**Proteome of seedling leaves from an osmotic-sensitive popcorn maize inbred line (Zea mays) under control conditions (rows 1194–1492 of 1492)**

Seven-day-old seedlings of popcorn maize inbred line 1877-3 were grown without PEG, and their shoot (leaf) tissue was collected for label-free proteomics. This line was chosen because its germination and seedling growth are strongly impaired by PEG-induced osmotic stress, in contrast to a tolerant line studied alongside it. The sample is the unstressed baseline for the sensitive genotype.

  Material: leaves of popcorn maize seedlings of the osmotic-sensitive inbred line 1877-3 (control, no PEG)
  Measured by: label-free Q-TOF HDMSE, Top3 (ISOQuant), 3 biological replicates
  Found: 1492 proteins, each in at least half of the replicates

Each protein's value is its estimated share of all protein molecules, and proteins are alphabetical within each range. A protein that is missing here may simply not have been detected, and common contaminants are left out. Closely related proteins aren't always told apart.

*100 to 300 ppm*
gene_name	accession	protein_name
A0A804LD11	A0A804LD11	Ubiquitin-like domain-containing protein
A0A804LYW0	A0A804LYW0	RRM domain-containing protein
A0A804M3C3	A0A804M3C3	RTR1-type domain-containing protein
A0A804ND19	A0A804ND19	4-coumarate--CoA ligase
A0A804NUX3	A0A804NUX3	Phosphoribulokinase
A0A804QI47	A0A804QI47	4-alpha-glucanotransferase
A0A804QR12	A0A804QR12	ER membrane protein complex subunit 1
A0A804R324	A0A804R324	4-coumarate--CoA ligase
A0A804UN22	A0A804UN22	60S ribosomal protein L12
AMADH2	C6KEM4	Aminoaldehyde dehydrogenase 2
CGTb	A0A1D6LXE6	Glycosyltransferase
FPS	P49353	Farnesyl pyrophosphate synthase
GLN6	P38559	Glutamine synthetase root isozyme 1
GST1	P12653	Glutathione S-transferase 1
LOC100191153	B4F7T9	Peroxidase
LOC100191657	B4F9M9	Isocitrate dehydrogenase
LOC100191663	A0A804NNJ7	RRM domain-containing protein
LOC100191672	A0A1D6N323	Stearoyl-acyl-carrier-protein desaturase1
LOC100191738	B4F9Z5	3-ketoacyl-CoA synthase
LOC100191802	A0A804MLH2	Dolichyl-diphosphooligosaccharide--protein glycosyltransferase 48 kDa subunit
LOC100191977	B4FAV4	Argininosuccinate lyase
LOC100192026	A0A804N5B9	Heparanase-like protein 1
LOC100192064	A0A1D6L245	phosphoribosylformylglycinamidine synthase
LOC100193503	A0A804LDX9	RNA helicase
LOC100194053	B4FH99	Thylakoid lumenal protein TL20.3 chloroplastic
LOC100194112	B4FHH2	30S ribosomal protein S3_ chloroplastic
LOC100194235	A0A804N3V1	ubiquitinyl hydrolase 1
LOC100194385	B4FIH9	Xylose isomerase
LOC100272258	A0A804QDF1	Alpha/beta hydrolase fold-3 domain-containing protein
LOC100272373	A0A804MH14	Serine carboxypeptidase-like 45
LOC100272900	B4FRJ1	Malate dehydrogenase
LOC100272974	A0A804MAX7	Plant heme peroxidase family profile domain-containing protein
LOC100273246	B4FSJ1	V-type proton ATPase subunit C
LOC100273441	A0A804Q0C1	arginine--tRNA ligase
LOC100273610	A0A804NFP1	Eukaryotic translation initiation factor 3 subunit D
LOC100273786	C0P7J4	Aminopeptidase P1
LOC100273907	A0A096SFU6	Lysine--tRNA ligase
LOC100273952	A0A804Q1C9	Peptidase C1A papain C-terminal domain-containing protein
LOC100274227	B4FZN6	40S ribosomal protein S7
LOC100274470	B4G191	phosphopyruvate hydratase
LOC100274502	B4G1G6	Serine-threonine kinase receptor-associated protein
LOC100274515	B6SSU6	fructose-bisphosphate aldolase
LOC100275493	B4F9E2	carbonic anhydrase
LOC100276531	A0A804NA71	Aminotransferase class I/classII domain-containing protein
LOC100276695	A0A1D6N932	Osmotin-like protein OSM34
LOC100279212	A0A804PRZ3	histidine--tRNA ligase
LOC100279573	B7ZWY9	Citrate synthase
LOC100279899	A0A804U924	Heat shock 70 kDa protein 17
LOC100280362	A0A1D6EBL5	Alpha/beta-Hydrolases superfamily protein
LOC100280575	A0A804NNS2	Protein mago nashi
LOC100280838	A0A804R5G4	NADH dehydrogenase [ubiquinone] 1 alpha subcomplex subunit 5_ mitochondrial
LOC100280970	B4F9X0	Alpha-galactosidase
LOC100281008	A0A804P646	Uncharacterized protein
LOC100281767	A0A804LDF4	Beta-amylase
LOC100281798	A0A804LSV9	SHSP domain-containing protein
LOC100282254	A0A804QYV6	60S ribosomal protein L13
LOC100282332	B4FT16	Vacuolar protein sorting 26
LOC100282385	A0A1D6NMU7	Ubiquitin carboxyl-terminal hydrolase
LOC100282745	A0A804NGN9	Protein SGT1 homolog
LOC100283280	A0A1D6EPE4	phosphopyruvate hydratase
LOC100283390	B4FSW8	Grx_S17-glutaredoxin subgroup II
LOC100283635	B6TY34	Strictosidine synthase
LOC100283933	B7ZZT5	dTMP kinase
LOC100284266	A0A804MJF4	W2 domain-containing protein
LOC100284303	A0A804LT76	Leucine-rich repeat-containing N-terminal plant-type domain-containing protein
LOC100284304	A0A804UA89	Large ribosomal subunit protein uL6 alpha-beta domain-containing protein
LOC100284317	B6TSB3	Glucose-6-phosphate 1-dehydrogenase
LOC100284394	C4J3Y5	Glutamate decarboxylase
LOC100285088	B6U0P4	UDP-glucose 4,6-dehydratase
LOC100285089	A0A804NZS2	Ubiquitin-like domain-containing protein
LOC100285412	A0A804Q3F6	Dynamin-related protein 5A
LOC100285569	B4FQT3	STI1 domain-containing protein
LOC100285884	B6UB58	Ubiquitin-like protein
LOC100381801	A0A1D6HCR9	Acetolactate synthase small subunit 1 chloroplastic
LOC100382103	A0A1D6GD67	26S proteasome non-ATPase regulatory subunit 12 homolog B
LOC100383086	C0PCY1	Ubiquitin carboxyl-terminal hydrolase
LOC100383653	A0A804U892	Clp R domain-containing protein
LOC100384187	A0A1D6PL90	AP-2 complex subunit alpha
LOC100501537	A0A804LHB8	Imidazole glycerol phosphate synthase hisHF
LOC101027138	A0A804MWY6	Tetratricopeptide repeat (TPR)-like superfamily protein
LOC103635138	A0A1D6FI91	H(+)-exporting diphosphatase
LOC103635254	K7VCN5	Peroxidase
LOC103635604	A0A804QQ77	Uncharacterized protein
LOC103637109	A0A1D6K6V8	5-oxoprolinase
LOC103639131	A0A804R453	Nucleolar protein 56
LOC103639168	A0A804R578	ABC transporter E family member 2
LOC103639475	A0A804RA11	Cupin type-1 domain-containing protein
LOC103641586	A0A1D6KIE7	60S ribosomal protein L12-3
LOC103654814	A0A804P384	Coatomer subunit beta'
LOC105667212	B4FIE5	Nascent polypeptide-associated complex subunit beta
LOC541703	A0A804M3Y4	beta-glucosidase
LOC541818	B4FMS7	Prohibitin
LOC542146	A0A804N8X4	RNA helicase
LOC542328	A0A1D6H2R4	H(+)-exporting diphosphatase
LOC542749	Q43863	Annexin
LOC606418	A0A804UIT3	Thioredoxin domain-containing protein
LOC606466	C0PGB5	Pyruvate kinase
lox5	C4J4H4	Lipoxygenase
mbd106	A0A804LS16	Methyl binding domain 106
nad7	Q6R9G1	NAD(P)H dehydrogenase subunit H
P09004	P09004	ATP synthase protein MI25
PDIL2-1	Q5EUD7	protein disulfide-isomerase
rf2b	Q7FWR0	Aldehyde dehydrogenase2
rpp2a-2	Q9SM26	60S acidic ribosomal protein P2A
RPS11	P25460	Small ribosomal subunit protein uS17
ZEAMMB73_Zm00001d004960	C4J3S6	2-isopropylmalate synthase
ZEAMMB73_Zm00001d010500	A0A1D6FRI4	ERBB-3 BINDING PROTEIN 1
ZEAMMB73_Zm00001d010796	K7VX77	Phosphotransferase
ZEAMMB73_Zm00001d013076	B4F9G0	60S ribosomal protein L4-1
ZEAMMB73_Zm00001d017830	A0A1D6HI58	Pyrophosphate--fructose 6-phosphate 1-phosphotransferase subunit alpha 2
ZEAMMB73_Zm00001d020306	A0A1D6I3E1	Strictosidine synthase 3
ZEAMMB73_Zm00001d020343	C4J009	4-coumarate--CoA ligase
ZEAMMB73_Zm00001d023243	C0P8I4	2-isopropylmalate synthase
ZEAMMB73_Zm00001d024966	K7UH50	Multisynthetase complex auxiliary component p43
ZEAMMB73_Zm00001d025413	B4FSW0	40S ribosomal protein S10-1
ZEAMMB73_Zm00001d028425	A0A1D6JW37	Chloride conductance regulatory protein ICln
ZEAMMB73_Zm00001d034858	A0A1D6LBZ9	Inactive protein FRIGIDA
ZEAMMB73_Zm00001d044271	A0A1D6NK18	Protein ROOT HAIR DEFECTIVE 3 homolog
ZEAMMB73_Zm00001d047910	A0A1D6PER2	V-type proton ATPase subunit a
ZEAMMB73_Zm00001d053232	C0P531	26S proteasome non-ATPase regulatory subunit 3 homolog A
ZEAMMB73_Zm00001d053308	A0A1D6QNT3	Uncharacterized protein
ZEAMMB73_Zm00001d053776	B4FYG3	Aldehyde dehydrogenase

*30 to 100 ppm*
gene_or_accession	protein_id	protein
A0A1D6MTX4	A0A1D6MTX4	ABC transporter domain-containing protein
A0A804LEP3	A0A804LEP3	Proteasome subunit alpha type
A0A804LG22	A0A804LG22	ATP synthase subunit gamma
A0A804LJ13	A0A804LJ13	Uncharacterized protein
A0A804MD14	A0A804MD14	Actin-interacting protein 1-2
A0A804MFN3	A0A804MFN3	Nucleoside diphosphate kinase
A0A804ML65	A0A804ML65	prolyl aminopeptidase
A0A804NUH1	A0A804NUH1	Acireductone dioxygenase
A0A804NWX6	A0A804NWX6	Short-chain type dehydrogenase/reductase
A0A804P4W1	A0A804P4W1	Aconitase/3-isopropylmalate dehydratase large subunit alpha/beta/alpha domain-containing protein
A0A804PAT4	A0A804PAT4	Malate dehydrogenase
A0A804PMF6	A0A804PMF6	Uncharacterized protein
A0A804PQV7	A0A804PQV7	S-acyltransferase
A0A804Q7J3	A0A804Q7J3	Uncharacterized protein
A0A804QWK4	A0A804QWK4	Glutaredoxin domain-containing protein
A0A804R8A2	A0A804R8A2	Ubiquitin-like protease family profile domain-containing protein
A0A804UFE3	A0A804UFE3	Importin subunit alpha
A0A804UHV0	A0A804UHV0	Phenylalanine ammonia-lyase
asn3	B6ETR5	Asparagine synthetase [glutamine-hydrolyzing]
CCOAOMT2	Q9XGD5	Caffeoyl-CoA O-methyltransferase 2
CHIA	P29022	Endochitinase A
IPP_1	A0A3L6EVG8	inorganic diphosphatase
LOC100037775	A0A804ULV9	acetyl-CoA carboxylase
LOC100191155	B4F7U1	Uncharacterized protein
LOC100191560	B4F988	ATP-dependent zinc metalloprotease FTSH 6 chloroplastic
LOC100191748	B4FA08	GDSL esterase/lipase
LOC100191877	B4FAI1	N-acetyl-gamma-glutamyl-phosphate reductase
LOC100192002	A0A804LI82	Cation-transporting P-type ATPase C-terminal domain-containing protein
LOC100192351	B4FF81	Asparagine synthetase [glutamine-hydrolyzing]
LOC100192743	A0A804MYA4	Large ribosomal subunit protein uL5 C-terminal domain-containing protein
LOC100192909	A0A804MY45	Coatomer subunit alpha
LOC100193297	A0A804LJW4	Macro domain-containing protein
LOC100193433	A0A804NGC5	Rubisco LSMT substrate-binding domain-containing protein
LOC100193565	A0A1D6Q5Z4	Vesicle-fusing ATPase
LOC100193705	A0A1D6KCZ2	alanine transaminase
LOC100193869	K7WEB1	Eukaryotic translation initiation factor 2 subunit alpha
LOC100193916	B4FGR6	Eukaryotic translation initiation factor 2 subunit beta
LOC100194161	A0A1D6EAC4	L-ascorbate peroxidase
LOC100194338	B4FIC0	Citrate synthase
LOC100216577	A0A804PVJ5	Coatomer WD associated region domain-containing protein
LOC100216869	B6SII7	40S ribosomal protein S15
LOC100272249	A0A1D6E566	AP-4 complex subunit mu-1
LOC100272422	A0A1D6GZZ1	Cleavage and polyadenylation specificity factor (CPSF) A subunit protein
LOC100272483	B4FNW5	DUF642 domain-containing protein
LOC100272835	A0A804PAF3	DEAD-box ATP-dependent RNA helicase 8
LOC100272870	B4FR99	Acidic endochitinase
LOC100272998	B4FS77	Methyltransferase type 11 domain-containing protein
LOC100273579	A0A1D6HDL5	Phenylalanine ammonia-lyase
LOC100273645	B4FWR7	60S ribosomal protein L13
LOC100273774	K7WAM2	isoleucine--tRNA ligase
LOC100273781	B4FXG1	UDP-glucuronate decarboxylase
LOC100273823	A0A804MF52	Anion-transporting ATPase-like domain-containing protein
LOC100274042	B4F9X6	Pectin acetylesterase
LOC100274196	A0A804N0L3	Bowman-Birk serine protease inhibitors family domain-containing protein
LOC100274281	B4FWP6	RNA helicase
LOC100274532	B4G1Q4	Lecithin-cholesterol acyltransferase-like 1
LOC100274696	A0A804NGY1	Tetratricopeptide repeat (TPR)-containing protein
LOC100275557	A0A804NN45	NADH:ubiquinone reductase (non-electrogenic)
LOC100279027	B6UGS5	Dehydrin Xero 1
LOC100279728	B7ZZM7	Eukaryotic translation initiation factor 2 subunit alpha
LOC100279844	B4FSB4	Leucine-rich repeat (LRR) family protein
LOC100280071	B8A1R1	Beta-glucosidase
LOC100280148	A0A1D6NAC9	beta-glucosidase
LOC100280293	B8A305	Heterogeneous nuclear ribonucleoprotein 1
LOC100280306	A0A804PM49	ornithine carbamoyltransferase
LOC100280317	A0A804P9Q3	Chaperone protein dnaJ 3
LOC100280459	B4FU54	Uncharacterized protein
LOC100280665	A0A1D6KFX3	Methylcrotonoyl-CoA carboxylase subunit alpha
LOC100281329	B6SST7	Large ribosomal subunit protein uL5c
LOC100281485	A0A804QM97	asparagine--tRNA ligase
LOC100281532	C0PL14	Phenylalanine ammonia-lyase
LOC100281695	A0A804PHH9	3-hydroxyacyl-CoA dehydrogenase
LOC100282167	A0A804NW83	rRNA 2'-O-methyltransferase fibrillarin
LOC100282384	A0A804MTH7	NADH dehydrogenase [ubiquinone] flavoprotein 1_ mitochondrial
LOC100282444	B6T7G0	Glycylpeptide N-tetradecanoyltransferase
LOC100282632	B4G038	Homoserine dehydrogenase
LOC100282838	A0A804Q177	Peptidase M24 domain-containing protein
LOC100282890	B6TCF9	ABC transporter G family member 5
LOC100283364	B6THM9	60S ribosomal protein L22-2
LOC100283400	B6TI04	Developmentally-regulated GTP-binding protein 1
LOC100283617	A0A804N2W9	Peripheral subunit-binding (PSBD) domain-containing protein
LOC100283820	A0A804LZS1	Serine/threonine-protein phosphatase
LOC100283890	C0P5P9	Glycylpeptide N-tetradecanoyltransferase
LOC100284092	A0A804M300	Actin-7
LOC100284499	A0A804QIM1	Phospho-2-dehydro-3-deoxyheptonate aldolase
LOC100285285	C0PH19	Cytochrome P450 family 87 subfamily A polypeptide 6
LOC100285420	A0A804MDT6	Polyadenylate-binding protein
LOC100285725	K7TFB6	ABA-responsive protein
LOC100285758	B4FUK2	peptidylprolyl isomerase
LOC100285944	A0A1D6FGA7	glutamine--tRNA ligase
LOC100286246	A0A1D6MRR5	Stress-inducible membrane pore protein
LOC100304311	C0HI51	Zn-dependent exopeptidase superfamily protein
LOC100304363	C0HF51	Zinc finger (C3HC4-type RING finger) family protein
LOC100304373	A0A804NYI4	4-coumarate--CoA ligase
LOC100381766	A0A1D6JW69	V-type proton ATPase subunit a
LOC100382182	C0P567	Pyrophosphate--fructose 6-phosphate 1-phosphotransferase subunit beta
LOC100382265	C0P5X6	Ribulose bisphosphate carboxylase/oxygenase activase_ chloroplastic
LOC100382295	C0P429	UTP--glucose-1-phosphate uridylyltransferase
LOC100383320	A0A1D6JNB0	glutamate--tRNA ligase
LOC100383827	A0A804MWK9	ubiquitinyl hydrolase 1
LOC100383873	A0A804P462	Cullin-associated NEDD8-dissociated protein 1
LOC100384028	K7TVE3	Sucrose-phosphate synthase
LOC100384763	K7VC25	Carbohydrate-binding-like fold
LOC100501077	A0A804NLJ3	DNA replication licensing factor MCM2
LOC100502273	A0A1D6E5L0	Ras-related protein18A1
LOC100502498	C4JC17	H/ACA ribonucleoprotein complex subunit 4
LOC100857099	A0A1D6JW78	Guanine-nucleotide-exchange protein
LOC101060998	A0A804LH81	phosphomevalonate kinase
LOC103625778	A0A1D6GET3	DNA topoisomerase (ATP-hydrolyzing)
LOC103629444	A0A1D6LKL1	Zinc finger (C3HC4-type RING finger) family protein
LOC103631778	A0A1D6JQ63	Alanine--glyoxylate aminotransferase 2 homolog 1 mitochondrial
LOC103633515	A0A1D6ILG7	Protein transport protein SEC31 homolog B
LOC103634220	A0A1D6JXF4	17.4 kDa class I heat shock protein
LOC103639139	K7VLV6	Putative nucleolar protein 5-1
LOC103639292	A0A1D6KD20	RNA-binding (RRM/RBD/RNP motifs) family protein
LOC103640823	K7TMN5	4-coumarate--CoA ligase
LOC103641409	A0A1D6J2J3	Beta-glucosidase 17
LOC103643902	A0A096UGL9	Exportin-2
LOC103644177	A0A1D6L7N8	Pyruvate kinase
LOC103644182	B4F800	tryptophan synthase
LOC103645585	A0A804M329	TOG domain-containing protein
LOC103646212	A0A804MDG5	Adenosine kinase
LOC103646611	A0A1D6ED43	Xanthoxin dehydrogenase
LOC103646899	A0A1D6EGA9	Aconitate hydratase
LOC103651028	A0A804NB58	Uncharacterized protein
LOC103651285	A0A1D6NEJ6	AP-1 complex subunit mu-2
LOC103652717	A0A804NJL3	Uncharacterized protein
LOC103654777	K7U6M0	NAD(P)-binding Rossmann-fold superfamily protein
LOC118473387	A0A804UJP7	K Homology domain-containing protein
LOC118473606	A0A804LJ17	Peptidase S9 prolyl oligopeptidase catalytic domain-containing protein
LOC541780	C0PDC7	Chaperone protein ClpB1
LOC541829	B4FV03	glutathione transferase
LOC541832	Q9FQC5	glutathione transferase
LOC541929	A0A804QRK3	Cupin type-1 domain-containing protein
LOC542364	B4FWA9	Alcohol dehydrogenase-like C-terminal domain-containing protein
LOC542702	A0A804MZ91	phospholipase D
LOC542747	A0A096RFR6	Eukaryotic translation initiation factor 3 subunit A
LOC778431	A0A804QPM4	Glutamate-5-semialdehyde dehydrogenase
OBAP2B	B6UI56	Oil body-associated protein 2B
PHB1	Q9M589	Prohibitin
pho1	A0A096R382	Alpha-1_4 glucan phosphorylase
TUBB2	P18026	Tubulin beta-2 chain
ZEAMMB73_Zm00001d002781	A0A096Q2M8	RNA recognition water-stress protein1
ZEAMMB73_Zm00001d003879	A0A1D6EC22	glycine--tRNA ligase
ZEAMMB73_Zm00001d007757	A0A1D6F8K6	RNA helicase
ZEAMMB73_Zm00001d012027	A0A1D6G5W1	Dynamin-related protein 3A
ZEAMMB73_Zm00001d014258	A0A1D6GRB4	alanine transaminase
ZEAMMB73_Zm00001d028201	A0A096S5M0	SecY protein transport family protein
ZEAMMB73_Zm00001d029087	A0A1D6K2E8	Sucrose synthase
ZEAMMB73_Zm00001d032010	B4FQZ2	26S proteasome non-ATPase regulatory subunit 3 homolog A
ZEAMMB73_Zm00001d034914	A0A1D6LCB0	Protein EXPORTIN 1A
ZEAMMB73_Zm00001d036608	A0A1D6LPQ2	alpha-glucosidase
ZEAMMB73_Zm00001d040429	A0A1D6MQQ3	Argonaute105
ZEAMMB73_Zm00001d047893	K7VNE0	phosphoenolpyruvate carboxykinase (ATP)
ZEAMMB73_Zm00001d048954	K7U9F9	GDP-mannose 3_5-epimerase 2 isoform 1
ZEAMMB73_Zm00001d050567	K7TWQ8	Acetolactate synthase

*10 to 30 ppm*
symbol	accession	name
A0A804R940	A0A804R940	Protein-serine/threonine kinase
LES22	O81220	Uroporphyrinogen decarboxylase, chloroplastic
LOC100272455	A0A804NNG3	EF-hand domain-containing protein
LOC100281760	A0A804RAR4	Beta-glucosidase3
LOC100281785	B6SYY5	Long-chain-fatty-acid--CoA ligase
LOC100282951	B6TD62	Membrane steroid-binding protein 1
LOC100283551	A0A804RDI0	Developmentally-regulated G-protein 2
LOC100283684	A0A804UIT2	Uncharacterized protein
LOC100284772	C0P8J4	22.0 kDa heat shock protein
LOC100285568	A0A1D6EIR5	4-coumarate--CoA ligase
LOC100382372	A0A804QPC4	Isovaleryl-CoA dehydrogenase mitochondrial
LOC103629136	A0A804PQW4	Histidine kinase/HSP90-like ATPase domain-containing protein
LOC103647708	A0A804MRB9	Aconitate hydratase
LOC606444	A0A804PFL4	4-hydroxyphenylpyruvate dioxygenase
ZEAMMB73_Zm00001d020342	A0A1D6I3L1	Elongation factor 2
ZEAMMB73_Zm00001d023682	A0A1D6IUT1	ABC transporter F family member 1
ZEAMMB73_Zm00001d032405	C0HIT1	Peroxidase
ZEAMMB73_Zm00001d039000	B4FT54	HSP40/DnaJ peptide-binding protein
ZEAMMB73_Zm00001d047500	K7VZN8	Large ribosomal subunit protein eL22

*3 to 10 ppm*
gene	accession	name
LOC542520	A0A804LGB9	GS beta-grasp domain-containing protein
ZEAMMB73_Zm00001d008725	A0A1D6FEX5	RNA helicase